**Sus scrofa LRRC57 (Leucine-rich repeat-containing protein 57)**

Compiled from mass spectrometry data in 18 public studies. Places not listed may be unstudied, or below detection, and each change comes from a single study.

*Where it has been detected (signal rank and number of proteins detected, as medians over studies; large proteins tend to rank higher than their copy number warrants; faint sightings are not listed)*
- lung | rank 1400 of 6100 (1 study)
- pituitary gland | rank 1500 of 6400 (1 study)
- longissimus dorsi muscle | rank 1500 of 5100 (1 study)
- sperm | rank 870 of 1800 (1 study)
- sperm | rank 890 of 1700 (1 study)
- lung | rank 1200 of 2800 (2 studies, 340 to 2100)
- pancreas | rank 2100 of 6500 (2 studies, 1700 to 2500)
- caudate nucleus | rank 1900 of 5100 (1 study)
- cerebral cortex | rank 2000 of 4600 (1 study)
- lung lower lobe | rank 1700 of 3200 (1 study)
- right ventricle | rank 2300 of 5000 (1 study)
- left ventricle | rank 2300 of 5000 (1 study)
- left atrium | rank 2400 of 5200 (1 study)
- lung upper lobe | rank 1900 of 2900 (1 study)
- right atrium | rank 2700 of 5200 (1 study)
- pancreatic ductal organoids | rank 4000 of 8300 (1 study)
- endometrium | rank 3200 of 5100 (1 study)
- liver | rank 3600 of 5600 (1 study)
- anterior pituitary cells | rank 3900 of 6400 (1 study)

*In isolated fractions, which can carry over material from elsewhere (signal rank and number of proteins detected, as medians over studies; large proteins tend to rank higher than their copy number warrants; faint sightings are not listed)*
- gastric parietal cells, tubulovesicles | rank 400 of 2400 (1 study)
- gastric parietal cells, stimulation-associated vesicles | rank 680 of 2400 (1 study)

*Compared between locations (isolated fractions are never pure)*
- jejunum vs proximal colon — gastrointestinal mucus of adult pig — 1.4× lower (n=3)